Title: Danio rerio cyth1a (Cytohesin-1a isoform X1) [A0A8M6Z459]

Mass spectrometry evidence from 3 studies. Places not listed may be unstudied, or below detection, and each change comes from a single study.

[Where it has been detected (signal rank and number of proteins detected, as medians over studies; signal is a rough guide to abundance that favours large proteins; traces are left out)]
• PAC2 cells	rank 1400 of 6400 (1 study)
• sperm	rank 3300 of 4700 (1 study)
• embryo	rank 4500 of 7700 (1 study)

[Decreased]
• day 14 (stationary phase) vs day 8 (exponential phase), in zebrafish PAC2 embryonic cell line cultured cells: 1.5x (n=4)